## N-Methylthreonine

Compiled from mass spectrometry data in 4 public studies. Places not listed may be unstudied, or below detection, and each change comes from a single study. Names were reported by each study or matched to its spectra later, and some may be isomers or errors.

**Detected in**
* jejunum lumen (Homo sapiens)	1 study
* blood serum (Homo sapiens)	1 study
* cecal contents (Mus musculus)	1 study
* cecal contents (Mus musculus with Eggerthella lenta)	1 study
* large intestine contents (Mus musculus)	1 study
* large intestine contents (Mus musculus with Eggerthella lenta)	1 study
* small intestine contents (Mus musculus)	1 study
* small intestine contents (Mus musculus with Eggerthella lenta)	1 study
* small intestine lumen (microbial community with Homo sapiens)	1 study
* stool (microbial community with Homo sapiens)	1 study